**Scn1a, Sodium channel protein type 1 subunit alpha, Rattus norvegicus**

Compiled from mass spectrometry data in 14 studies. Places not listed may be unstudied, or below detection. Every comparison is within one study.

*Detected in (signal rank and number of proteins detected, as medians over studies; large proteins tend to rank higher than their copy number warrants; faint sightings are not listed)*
spinal cord	#1100 of 6700 (2 studies, 1000 to 1300)
brain	#2000 of 5500 (2 studies, 1700 to 2200)
frontal cortex	#2200 of 5800 (2 studies, 2100 to 2200)
cerebral cortex	#1800 of 3900 (1 study)
hippocampus	#3200 of 8500 (2 studies)
medial amygdala	#2400 of 4500 (1 study)
cerebellum molecular layer	#2700 of 5100 (1 study)
lateral septum	#2500 of 3800 (1 study)
cerebellar white matter	#2800 of 4900 (1 study)

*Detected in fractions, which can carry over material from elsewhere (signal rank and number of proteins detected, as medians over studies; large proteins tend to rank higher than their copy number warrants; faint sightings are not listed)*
cortical neurons, cell surface	#140 of 830 (1 study)
frontal cortex, synaptosomes	#1500 of 6700 (1 study)

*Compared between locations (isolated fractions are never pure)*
Rattus norvegicus brain; synaptic vesicle fraction vs synaptosome fraction: 6.2x lower (n=3)